## Glucose-6-phosphate isomerase (Pgi) in Drosophila melanogaster [P52029]

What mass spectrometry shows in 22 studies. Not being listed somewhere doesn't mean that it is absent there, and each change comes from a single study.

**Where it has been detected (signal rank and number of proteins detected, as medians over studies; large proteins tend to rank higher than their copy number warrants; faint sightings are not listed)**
* preblastoderm embryo extract | rank 99 of 2500 (1 study)
* whole body | rank 110 of 2500 (4 studies, 58 to 160)
* head | rank 150 of 4600 (4 studies, 140 to 190)
* testis | rank 250 of 5700 (1 study)
* flight muscle | rank 170 of 2200 (1 study)
* prepupa | rank 330 of 6900 (1 study)
* embryo | rank 180 of 1600 (1 study)
* S2R+ cells | rank 380 of 4200 (1 study)
* larva | rank 430 of 5100 (2 studies)
* midgut | rank 300 of 1400 (3 studies, 250 to 750)
* male accessory gland | rank 370 of 1500 (1 study)
* female reproductive tract | rank 450 of 1700 (1 study)
* S2 cells | rank 520 of 1400 (1 study)
* S2 cells (Drosophila melanogaster with Cricket paralysis virus) | rank 530 of 1400 (1 study)

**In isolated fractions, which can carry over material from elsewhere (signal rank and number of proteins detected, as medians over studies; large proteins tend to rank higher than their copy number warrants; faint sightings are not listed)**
* brain, mitochondria | rank 150 of 2000 (1 study)
* L2-4 cells, cytoplasm | rank 670 of 3300 (1 study)

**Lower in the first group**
* POLγ exonuclease-deficient mtDNA mutator vs tamas wild-type control — fat body of third instar Drosophila melanogaster larvae — 2.2× (n=4)

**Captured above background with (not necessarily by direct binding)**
* ER BirA*G3-ER vs cytosolic V5-TurboID labeling — NeutrAvidin pull-downs of biotinylated proteins from fat body of Drosophila melanogaster larvae 6 h after wing imaginal disc ablation — 2.1× (n=3)